STBD1 knockdown versus control siRNA in a human clear cell renal cell carcinoma cell line [1-167 of 334]

STBD1 (starch-binding domain-containing protein 1) binds glycogen and delivers it to autophagosomes for breakdown in lysosomes, a process called glycophagy. Cells of a human clear cell renal cell carcinoma line were transfected with an siRNA against STBD1 or a non-targeting control siRNA for 72 hours. Whole-cell proteins were then compared by label-free data-independent acquisition mass spectrometry.

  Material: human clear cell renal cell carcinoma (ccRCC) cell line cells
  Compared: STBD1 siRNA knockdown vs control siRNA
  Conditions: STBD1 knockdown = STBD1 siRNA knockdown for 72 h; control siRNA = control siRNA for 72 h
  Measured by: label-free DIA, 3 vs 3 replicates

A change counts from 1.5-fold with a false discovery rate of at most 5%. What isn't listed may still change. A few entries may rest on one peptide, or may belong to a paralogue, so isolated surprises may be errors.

Of 7368 proteins tested, 118 were higher and 216 lower in “STBD1 knockdown” than in “control siRNA”.

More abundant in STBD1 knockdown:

| gene name | protein id | description | fold | consistent replicates | q |
| --- | --- | --- | --- | --- | --- |
| CPA4 | Q9UI42 | Carboxypeptidase A4 | 8.6× | 3/3 | 3e-05 |
| ZFP92 | A6NM28 | Zinc finger protein 92 homolog | 4.9× | 3/3 | 0.009 |
| SAMD8 | Q96LT4 | Sphingomyelin synthase-related protein 1 | 4.5× | 3/3 | 0.04 |
| MCAM | P43121 | Cell surface glycoprotein MUC18 | 4.3× | 3/3 | 0.0005 |
| ARL10 | Q8N8L6 | ADP-ribosylation factor-like protein 10 | 3.5× | 3/3 | 0.008 |
| TSPAN1 | O60635 | Tetraspanin-1 | 3.3× | 3/3 | 0.03 |
| SDC4 | P31431 | Syndecan-4 | 3.3× | 3/3 | 0.005 |
| NRBP2 | Q9NSY0 | Nuclear receptor-binding protein 2 | 3× | 3/3 | 0.04 |
| TUFT1 | Q9NNX1 | Tuftelin | 3× | 3/3 | 0.0007 |
| PLEKHB2 | Q96CS7 | Pleckstrin homology domain-containing family B member 2 | 2.9× | 3/3 | 0.02 |
| CHST14 | Q8NCH0 | Carbohydrate sulfotransferase 14 | 2.9× | 3/3 | 0.008 |
| ROR1 | Q01973 | Inactive tyrosine-protein kinase transmembrane receptor ROR1 | 2.9× | 3/3 | 0.007 |
| ZCCHC3 | Q9NUD5 | Zinc finger CCHC domain-containing protein 3 | 2.8× | 3/3 | 0.004 |
| BICD2/BICD1 | Q8TD16 | Protein bicaudal D homolog 2 | 2.7× | 3/3 | 0.008 |
| ANKRD33B | A6NCL7 | Ankyrin repeat domain-containing protein 33B | 2.7× | 3/3 | 0.04 |
| HABP4 | Q5JVS0 | Intracellular hyaluronan-binding protein 4 | 2.6× | 3/3 | 0.001 |
| LRRC42 | Q9Y546 | Leucine-rich repeat-containing protein 42 | 2.6× | 3/3 | 0.05 |
| C1orf43 | Q9BWL3 | Protein C1orf43 | 2.5× | 3/3 | 0.04 |
| OGFR | Q9NZT2 | Opioid growth factor receptor | 2.5× | 3/3 | 2e-05 |
| PCBP4 | P57723 | Poly(rC)-binding protein 4 | 2.5× | 3/3 | 0.01 |
| SEC61A2 | Q9H9S3 | Protein transport protein Sec61 subunit alpha isoform 2 | 2.4× | 3/3 | 0.04 |
| ALPL | P05186 | Alkaline phosphatase, tissue-nonspecific isozyme | 2.4× | 3/3 | 0.0002 |
| LRRC20 | Q8TCA0 | Leucine-rich repeat-containing protein 20 | 2.3× | 3/3 | 0.004 |
| SYNGR3 | O43761 | Synaptogyrin-3 | 2.2× | 3/3 | 0.01 |
| B4GALT1 | P15291 | Beta-1,4-galactosyltransferase 1 | 2.2× | 3/3 | 0.03 |
| TDG | Q13569 | G/T mismatch-specific thymine DNA glycosylase | 2.2× | 3/3 | 0.02 |
| DPH6 | Q7L8W6 | Diphthine--ammonia ligase | 2.2× | 3/3 | 0.04 |
| RSBN1L | Q6PCB5 | Lysine-specific demethylase RSBN1L | 2.2× | 3/3 | 0.01 |
| OBSL1 | O75147 | Obscurin-like protein 1 | 2.2× | 3/3 | 0.03 |
| IGFBP6 | P24592 | Insulin-like growth factor-binding protein 6 | 2.2× | 3/3 | 0.01 |
| IGFBP3 | P17936 | Insulin-like growth factor-binding protein 3 | 2.1× | 3/3 | 0.002 |
| FNBP1 | Q96RU3 | Formin-binding protein 1 | 2.1× | 3/3 | 0.007 |
| DCDC2 | Q9UHG0 | Doublecortin domain-containing protein 2 | 2.1× | 3/3 | 0.0004 |
| KCTD15 | Q96SI1 | BTB/POZ domain-containing protein KCTD15 | 2× | 3/3 | 0.04 |
| RRM1 | P23921 | Ribonucleoside-diphosphate reductase large subunit | 2× | 3/3 | 0.01 |
| F3 | P13726 | Tissue factor | 2× | 3/3 | 0.0007 |
| MATN2 | O00339 | Matrilin-2 | 2× | 3/3 | 0.009 |
| XPR1 | Q9UBH6 | Solute carrier family 53 member 1 | 2× | 3/3 | 0.02 |
| BCL2L1 | Q07817 | Bcl-2-like protein 1 | 2× | 3/3 | 0.0003 |
| LPCAT1 | Q8NF37 | Lysophosphatidylcholine acyltransferase 1 | 1.9× | 3/3 | 0.002 |
| GLCE | O94923 | D-glucuronyl C5-epimerase | 1.9× | 3/3 | 0.01 |
| EPB41L5 | Q9HCM4 | Band 4.1-like protein 5 | 1.9× | 3/3 | 0.03 |
| TMEM167A | Q8TBQ9 | Protein kish-A | 1.9× | 3/3 | 0.03 |
| PODXL | O00592 | Podocalyxin | 1.9× | 3/3 | 0.0001 |
| INCENP | Q9NQS7 | Inner centromere protein | 1.9× | 3/3 | 0.03 |
| ARF4/ARF3/ARF1/… | P18085 | ADP-ribosylation factor 4 | 1.9× | 3/3 | 0.01 |
| NOLC1 | Q14978 | Nucleolar and coiled-body phosphoprotein 1 | 1.9× | 3/3 | 0.0003 |
| MARCKSL1 | P49006 | MARCKS-related protein | 1.8× | 3/3 | 0.05 |
| SNX30 | Q5VWJ9 | Sorting nexin-30 | 1.8× | 3/3 | 0.001 |
| RPS6KA4 | O75676 | Ribosomal protein S6 kinase alpha-4 | 1.8× | 3/3 | 0.0005 |
| MTA1 | Q13330 | Metastasis-associated protein MTA1 | 1.8× | 3/3 | 0.003 |
| NUSAP1 | Q9BXS6 | Nucleolar and spindle-associated protein 1 | 1.8× | 3/3 | 0.03 |
| LRATD2 | Q96KN1 | Protein LRATD2 | 1.8× | 3/3 | 0.003 |
| ZFYVE21 | Q9BQ24 | Zinc finger FYVE domain-containing protein 21 | 1.8× | 3/3 | 0.004 |
| ADAM19 | Q9H013 | Disintegrin and metalloproteinase domain-containing protein 19 | 1.8× | 3/3 | 0.003 |
| FBXO21 | O94952 | F-box only protein 21 | 1.8× | 3/3 | 0.03 |
| CCN1 | O00622 | CCN family member 1 | 1.8× | 3/3 | 0.001 |
| POGK | Q9P215 | Pogo transposable element with KRAB domain | 1.8× | 3/3 | 0.03 |
| PALM | O75781 | Paralemmin-1 | 1.8× | 3/3 | 0.03 |
| MRFAP1 | Q9Y605 | MORF4 family-associated protein 1 | 1.8× | 3/3 | 0.004 |
| RAD51AP1 | Q96B01 | RAD51-associated protein 1 | 1.8× | 3/3 | 0.02 |
| AURKB | Q96GD4 | Aurora kinase B | 1.8× | 3/3 | 0.03 |
| PKP2 | Q99959 | Plakophilin-2 | 1.7× | 3/3 | 0.003 |
| SH3PXD2B | A1X283 | SH3 and PX domain-containing protein 2B | 1.7× | 3/3 | 0.003 |
| NFASC | O94856 | Neurofascin | 1.7× | 3/3 | 0.04 |
| MXRA8 | Q9BRK3 | Matrix remodeling-associated protein 8 | 1.7× | 3/3 | 0.004 |
| RAD23A/RAD23B | P54725 | UV excision repair protein RAD23 homolog A | 1.7× | 3/3 | 0.001 |
| MLYCD | O95822 | Malonyl-CoA decarboxylase, mitochondrial | 1.7× | 3/3 | 0.05 |
| CASP7 | P55210 | Caspase-7 | 1.7× | 3/3 | 0.009 |
| IGFBP4 | P22692 | Insulin-like growth factor-binding protein 4 | 1.7× | 3/3 | 0.008 |
| SETD7 | Q8WTS6 | Histone-lysine N-methyltransferase SETD7 | 1.7× | 3/3 | 0.04 |
| SDC1 | P18827 | Syndecan-1 | 1.7× | 3/3 | 0.003 |
| EYA3 | Q99504 | Protein phosphatase EYA3 | 1.7× | 3/3 | 0.04 |
| SRGAP2/SRGAP1 | O75044 | SLIT-ROBO Rho GTPase-activating protein 2 | 1.7× | 3/3 | 0.01 |
| G3BP2 | Q9UN86 | Ras GTPase-activating protein-binding protein 2 | 1.7× | 3/3 | 0.0005 |
| NUDCD3 | Q8IVD9 | NudC domain-containing protein 3 | 1.7× | 3/3 | 0.004 |
| PYGM | P11217 | Glycogen phosphorylase, muscle form | 1.7× | 3/3 | 0.02 |
| TPM4 | P67936 | Tropomyosin alpha-4 chain | 1.7× | 3/3 | 0.0004 |
| GOLGA2 | Q08379 | Golgin subfamily A member 2 | 1.6× | 3/3 | 0.002 |
| CCDC85C | A6NKD9 | Coiled-coil domain-containing protein 85C | 1.6× | 3/3 | 0.04 |
| USP3 | Q9Y6I4 | Ubiquitin carboxyl-terminal hydrolase 3 | 1.6× | 3/3 | 0.02 |
| ZMYM3 | Q14202 | Zinc finger MYM-type protein 3 | 1.6× | 3/3 | 0.03 |
| STX12 | Q86Y82 | Syntaxin-12 | 1.6× | 3/3 | 0.001 |

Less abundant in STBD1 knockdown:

| gene | accession | name | fold | consistent replicates | q |
| --- | --- | --- | --- | --- | --- |
| ZBTB20 | Q9HC78 | Zinc finger and BTB domain-containing protein 20 | 5.7× | 2/2 | 0.004 |
| IL1RAP | Q9NPH3 | Interleukin-1 receptor accessory protein | 4.8× | 2/2 | 0.001 |
| OPTN | Q96CV9 | Optineurin | 4.2× | 3/3 | 2e-05 |
| P3H2 | Q8IVL5 | Prolyl 3-hydroxylase 2 | 3.6× | 3/3 | 0.006 |
| TBCEL | Q5QJ74 | Tubulin-specific chaperone cofactor E-like protein | 3.6× | 3/3 | 0.001 |
| SCYL3 | Q8IZE3 | Protein-associating with the carboxyl-terminal domain of ezrin | 3.3× | 3/3 | 0.01 |
| NSRP1 | Q9H0G5 | Nuclear speckle splicing regulatory protein 1 | 3.2× | 3/3 | 0.0007 |
| PHLDA2 | Q53GA4 | Pleckstrin homology-like domain family A member 2 | 3.2× | 3/3 | 0.03 |
| B4GALNT1 | Q00973 | Beta-1,4 N-acetylgalactosaminyltransferase 1 | 3.2× | 3/3 | 0.04 |
| PALM2AKAP2 | Q9Y2D5 | PALM2-AKAP2 fusion protein | 3.1× | 3/3 | 2e-05 |
| PRR5L | Q6MZQ0 | Proline-rich protein 5-like | 3.1× | 3/3 | 0.01 |
| RLF | Q13129 | Zinc finger protein Rlf | 3× | 2/2 | 0.05 |
| NFATC3 | Q12968 | Nuclear factor of activated T-cells, cytoplasmic 3 | 2.9× | 3/3 | 0.05 |
| JUND | P17535 | Transcription factor JunD | 2.9× | 3/3 | 0.0005 |
| AFAP1L1 | Q8TED9 | Actin filament-associated protein 1-like 1 | 2.8× | 3/3 | 0.05 |
| BRWD1 | Q9NSI6 | Bromodomain and WD repeat-containing protein 1 | 2.8× | 3/3 | 0.03 |
| MKNK1 | Q9BUB5 | MAP kinase-interacting serine/threonine-protein kinase 1 | 2.7× | 3/3 | 0.02 |
| LPXN | O60711 | Leupaxin | 2.6× | 3/3 | 0.03 |
| EVI2B | P34910 | Protein EVI2B | 2.6× | 3/3 | 0.02 |
| TCEAL1 | Q15170 | Transcription elongation factor A protein-like 1 | 2.6× | 3/3 | 0.009 |
| AP5Z1 | O43299 | AP-5 complex subunit zeta-1 | 2.5× | 3/3 | 0.01 |
| SHISA2 | Q6UWI4 | Protein shisa-2 homolog | 2.5× | 3/3 | 0.05 |
| TAF3 | Q5VWG9 | Transcription initiation factor TFIID subunit 3 | 2.5× | 3/3 | 0.02 |
| SZRD1 | Q7Z422 | SUZ RNA-binding domain-containing | 2.5× | 3/3 | 0.01 |
| ZBTB7A | O95365 | Zinc finger and BTB domain-containing protein 7A | 2.5× | 3/3 | 0.02 |
| GOLGA1 | Q92805 | Golgin subfamily A member 1 | 2.5× | 3/3 | 0.0004 |
| MFSD6 | Q6ZSS7 | Major facilitator superfamily domain-containing protein 6 | 2.4× | 3/3 | 0.03 |
| CCP110 | O43303 | Centriolar coiled-coil protein of 110 kDa | 2.4× | 2/2 | 0.03 |
| KDM5B | Q9UGL1 | Lysine-specific demethylase 5B | 2.4× | 3/3 | 0.03 |
| SQSTM1 | Q13501 | Sequestosome-1 | 2.4× | 3/3 | 0.0003 |
| SPARC | P09486 | SPARC | 2.4× | 3/3 | 0.0003 |
| HOXB7 | P09629 | Homeobox protein Hox-B7 | 2.3× | 3/3 | 0.02 |
| NLRX1 | Q86UT6 | NLR family member X1 | 2.3× | 3/3 | 0.05 |
| TRIM46 | Q7Z4K8 | Tripartite motif-containing protein 46 | 2.3× | 3/3 | 0.03 |
| ST3GAL4 | Q11206 | CMP-N-acetylneuraminate-beta-galactosamide-alpha-2,3-sialyltransferase 4 | 2.3× | 3/3 | 0.02 |
| ATG2B | Q96BY7 | Autophagy-related protein 2 homolog B | 2.3× | 3/3 | 0.004 |
| ANGPTL4 | Q9BY76 | Angiopoietin-related protein 4 | 2.3× | 3/3 | 0.02 |
| NT5E | P21589 | 5'-nucleotidase | 2.2× | 3/3 | 0.0001 |
| GPBP1 | Q86WP2 | Vasculin | 2.2× | 3/3 | 0.05 |
| HMOX1 | P09601 | Heme oxygenase 1 | 2.2× | 3/3 | 0.0006 |
| ERCC5 | P28715 | DNA excision repair protein ERCC-5 | 2.2× | 3/3 | 0.003 |
| HMGN5 | P82970 | High mobility group nucleosome-binding domain-containing protein 5 | 2.2× | 3/3 | 0.006 |
| GIGYF1 | O75420 | GRB10-interacting GYF protein 1 | 2.2× | 3/3 | 0.001 |
| OR4K3 | Q96R72 | Olfactory receptor 4K3 | 2.2× | 3/3 | 0.004 |
| SLC6A6 | P31641 | Sodium- and chloride-dependent taurine transporter | 2.1× | 3/3 | 0.009 |
| COQ6 | Q9Y2Z9 | Ubiquinone biosynthesis monooxygenase COQ6, mitochondrial | 2.1× | 3/3 | 0.01 |
| ICAM1 | P05362 | Intercellular adhesion molecule 1 | 2.1× | 3/3 | 0.0001 |
| SENP5 | Q96HI0 | Sentrin-specific protease 5 | 2.1× | 3/3 | 0.02 |
| ZEB2 | O60315 | Zinc finger E-box-binding homeobox 2 | 2.1× | 3/3 | 0.006 |
| ELP6 | Q0PNE2 | Elongator complex protein 6 | 2.1× | 2/2 | 0.03 |
| PMS1 | P54277 | PMS1 protein homolog 1 | 2.1× | 3/3 | 0.008 |
| NRG1 | Q02297 | Pro-neuregulin-1, membrane-bound isoform | 2.1× | 3/3 | 0.003 |
| NAGS | Q8N159 | N-acetylglutamate synthase, mitochondrial | 2.1× | 3/3 | 0.01 |
| GOLPH3L | Q9H4A5 | Golgi phosphoprotein 3-like | 2.1× | 3/3 | 0.009 |
| AP4S1 | Q9Y587 | AP-4 complex subunit sigma-1 | 2.1× | 3/3 | 0.04 |
| PAK6 | Q9NQU5 | Serine/threonine-protein kinase PAK 6 | 2× | 2/2 | 0.04 |
| SDF4 | Q9BRK5 | 45 kDa calcium-binding protein | 2× | 3/3 | 0.0001 |
| FAM199X | Q6PEV8 | Protein FAM199X | 2× | 3/3 | 0.04 |
| DOCK4 | Q8N1I0 | Dedicator of cytokinesis protein 4 | 2× | 3/3 | 0.001 |
| FAM120C | Q9NX05 | Constitutive coactivator of PPAR-gamma-like protein 2 | 2× | 3/3 | 0.005 |
| PXK | Q7Z7A4 | PX domain-containing protein kinase-like protein | 2× | 3/3 | 0.03 |
| STBD1 | O95210 | Starch-binding domain-containing protein 1 | 2× | 3/3 | 0.02 |
| LOXL2 | Q9Y4K0 | Lysyl oxidase homolog 2 | 2× | 3/3 | 0.001 |
| CASP3 | P42574 | Caspase-3 | 2× | 3/3 | 0.002 |
| FRMD8/FRMD8P1 | Q9BZ67 | FERM domain-containing protein 8 | 2× | 3/3 | 0.03 |
| CEBPB | P17676 | CCAAT/enhancer-binding protein beta | 2× | 3/3 | 0.002 |
| COX14 | Q96I36 | Cytochrome c oxidase assembly protein COX14 | 2× | 3/3 | 0.05 |
| ELP5 | Q8TE02 | Elongator complex protein 5 | 2× | 3/3 | 0.04 |
| ZSWIM8 | A7E2V4 | Zinc finger SWIM domain-containing protein 8 | 2× | 3/3 | 0.01 |
| HLA-F | P30511 | HLA class I histocompatibility antigen, alpha chain F | 2× | 3/3 | 0.04 |
| ACTG1 | P63261 | Actin, cytoplasmic 2 | 2× | 3/3 | 0.04 |
| CNOT8 | Q9UFF9 | CCR4-NOT transcription complex subunit 8 | 2× | 3/3 | 0.02 |
| TBC1D22B | Q9NU19 | TBC1 domain family member 22B | 2× | 3/3 | 0.04 |
| ADAM10 | O14672 | Disintegrin and metalloproteinase domain-containing protein 10 | 1.9× | 3/3 | 0.0009 |
| HAS3 | O00219 | Hyaluronan synthase 3 | 1.9× | 3/3 | 0.009 |
| TCEAL8 | Q8IYN2 | Transcription elongation factor A protein-like 8 | 1.9× | 3/3 | 0.02 |
| COQ9 | O75208 | Ubiquinone biosynthesis protein COQ9, mitochondrial | 1.9× | 3/3 | 0.02 |
| GBA2 | Q9HCG7 | Non-lysosomal glucosylceramidase | 1.9× | 3/3 | 0.04 |
| XXYLT1 | Q8NBI6 | Xyloside xylosyltransferase 1 | 1.9× | 3/3 | 0.006 |
| MCL1 | Q07820 | Induced myeloid leukemia cell differentiation protein Mcl-1 | 1.9× | 3/3 | 0.01 |
| NTN4 | Q9HB63 | Netrin-4 | 1.9× | 3/3 | 0.03 |
| NEK9 | Q8TD19 | Serine/threonine-protein kinase Nek9 | 1.9× | 3/3 | 0.0008 |
| UBE2Q1 | Q7Z7E8 | Ubiquitin-conjugating enzyme E2 Q1 | 1.9× | 3/3 | 0.0007 |
| IFIH1 | Q9BYX4 | Interferon-induced helicase C domain-containing protein 1 | 1.9× | 3/3 | 0.0006 |

STBD1 itself falls only about two-fold, so the knockdown is partial, and a single siRNA treatment can also produce off-target changes. Among the increases are several cell-surface and adhesion proteins, including MCAM, syndecan-4, ROR1 and tetraspanin-1. The autophagy receptor optineurin falls about four-fold.